Escherichia coli arcA (Aerobic respiration control protein ArcA)

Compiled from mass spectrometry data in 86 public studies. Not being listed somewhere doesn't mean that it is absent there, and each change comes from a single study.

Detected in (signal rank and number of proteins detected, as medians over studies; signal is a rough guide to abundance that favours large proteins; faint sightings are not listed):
• biofilm; #150 of 2100 (2 studies)
• adhered cells; #110 of 1000 (1 study)
• cultured cells (Escherichia coli with Piromyces finnis); #170 of 1600 (1 study)
• cultured cells (Escherichia coli with Escherichia phage hildybeyeler); #210 of 2400 (1 study)
• cultured cells; #230 of 1600 (69 studies, middle half 170 to 280)
• cultured cells (Escherichia coli with Escherichia virus T7); #320 of 2700 (1 study)
• cultured cells (Escherichia coli with Eggerthella lenta); #330 of 1300 (1 study)
• SNU-C5 cells (Homo sapiens with Escherichia coli); #4600 of 9100 (1 study)

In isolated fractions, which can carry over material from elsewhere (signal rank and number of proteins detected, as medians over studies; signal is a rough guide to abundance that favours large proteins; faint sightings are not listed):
• cultured cells, soluble high molecular weight fraction; #100 of 1800 (1 study)
• cultured cells, extracellular vesicles; #75 of 750 (1 study)
• cultured cells, soluble fraction; #180 of 2100 (1 study)
• cultured cells, ribosomes; #110 of 660 (1 study)
• cultured cells, 50S ribosomal subunits; #120 of 560 (1 study)
• colony biofilm, outer membrane and extracellular matrix; #160 of 610 (1 study)
• cultured cells, Tris-soluble fraction; #180 of 830 (1 study)
• cultured cells, protein aggregates; #340 of 2400 (1 study)
• cultured cells, membrane vesicles, gradient fraction 2; #200 of 760 (1 study)
• cultured cells, insoluble fraction; #290 of 1500 (4 studies, 54 to 320)
• cultured cells, membrane vesicles, gradient fraction 11; #380 of 1900 (1 study)
• culture medium (Escherichia phage lambda with Escherichia coli); #360 of 1500 (1 study)
• cultured cells, membrane vesicles, gradient fraction 10; #310 of 1100 (1 study)
• cultured cells, OOPS interphase; #300 of 1100 (1 study)
• cultured cells, membrane vesicles; #400 of 1500 (1 study)
• cultured cells, membranes; #420 of 1600 (2 studies, 250 to 590)
• cultured cells, membrane vesicles, gradient fraction 8; #470 of 2000 (1 study)
• cultured cells, membrane vesicles, gradient fraction 7; #580 of 2000 (1 study)

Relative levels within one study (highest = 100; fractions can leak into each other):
• fractions of cultured cells: membrane vesicles, gradient fraction 2 100, membrane vesicles, gradient fraction 11 93, membrane vesicles, gradient fraction 8 80, membrane vesicles 77, down to membrane vesicles, gradient fraction 4 50
• fractions of cultured cells: Tris-soluble fraction 100, Tris/Triton X-100-soluble fraction 11, Tris/SDS-soluble fraction 10

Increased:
• Escherichia coli K-12 DH5α cells grown in M9LB medium | exponential phase vs lag phase | 1.4x (n=3)
• OOPS interphase (protein-RNA adducts) from UV-cross-linked Escherichia coli K-12 DH5α cells grown in M9LB medium | exponential phase vs lag phase | 1.3x (n=3)
• Escherichia coli K-12 MG1655 cells grown in Gutnick minimal medium and nitrogen-starved for 24 h | sdsR deletion vs wild type | 1.3x (n=3)
• human SNU-C5 colorectal cancer cells | EPEC-0 infection (2 h) vs uninfected | 3.7x (n=2)
• human SNU-C5 colorectal cancer cells | EPEC-1 infection (2 h) vs uninfected | 17x (n=2)
• human SNU-C5 colorectal cancer cells | EPEC-2 infection (2 h) vs uninfected | 14x (n=2)
• human SNU-C5 colorectal cancer cells | EPEC-1 TirAA infection (2 h) vs uninfected | 21x (n=2)

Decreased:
• Escherichia coli K-12 cells growing in LB | 90 min outgrowth vs stationary phase (0 min) | 4.6x (n=2)
• engineered formatotrophic Escherichia coli K4 strains carrying the mevalonate pathway plasmid | evolved K4Me2 vs K4e parental strain, during mevalonate production | 2x (n=4)

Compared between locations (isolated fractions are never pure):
• Escherichia coli K-12 MG1655 cells grown in LB to early stationary phase | Tris/Triton X-100-soluble fraction vs Tris-soluble fraction | 5.7x lower (n=3)
• Escherichia coli K-12 MG1655 cells grown in LB to early stationary phase | Tris/SDS-soluble fraction vs Tris-soluble fraction | 8.6x lower (n=3)
• Escherichia coli cultured cells | outer membrane vesicles vs parent whole bacteria | 20x higher (n=3)